NCU09210 Dyp-type peroxidase, Neurospora crassa

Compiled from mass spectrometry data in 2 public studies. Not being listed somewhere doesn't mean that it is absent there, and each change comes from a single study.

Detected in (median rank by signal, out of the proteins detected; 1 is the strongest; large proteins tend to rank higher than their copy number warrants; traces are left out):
  conidia	#170 of 3600 (1 study)
  cultured cells	#630 of 3600 (1 study)
  mycelium	#2200 of 3600 (1 study)